# Kidney lipids in diabetic db/db versus lean db/m mice (negative-ion LC-MS)

db/db mice lack a functional leptin receptor and become obese, hyperglycaemic and insulin resistant, developing kidney damage resembling diabetic nephropathy. Their heterozygous db/m littermates stay lean and serve as controls. Kidney lipids from both were measured by reversed-phase LC-MS in negative ion mode.

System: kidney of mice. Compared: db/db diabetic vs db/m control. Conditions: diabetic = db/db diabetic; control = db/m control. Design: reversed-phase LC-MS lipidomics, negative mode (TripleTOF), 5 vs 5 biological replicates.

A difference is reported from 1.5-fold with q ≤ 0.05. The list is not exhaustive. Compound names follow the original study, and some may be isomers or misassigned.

Of 362 compounds tested, 6 were higher and 5 lower in “diabetic” than in “control”.

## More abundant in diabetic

| name | fold | consistent replicates |
| --- | --- | --- |
| PA 36:2 | 4.1× | 5/5 |
| PE 40:9 | 2.3× | 5/5 |
| PA 38:3 | 2.1× | 5/5 |
| PE P-36:4 | 1.7× | 5/5 |
| PS 36:4 | 1.5× | 5/5 |
| PC 36:3 | 1.5× | 5/5 |

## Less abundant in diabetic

| molecule | fold | consistent replicates |
| --- | --- | --- |
| PI 38:3 | 2.5× | 5/5 |
| LPE 22:6 | 2.2× | 5/5 |
| PG 32:0 | 2.1× | 5/5 |
| PE 39:4 | 1.9× | 5/5 |
| PE 38:1 | 1.8× | 5/5 |

A handful of species differ. The phosphatidic acids PA 36:2 and PA 38:3 are among the largest rises, while the remaining changes are modest and spread across several phospholipid classes without a single clear theme.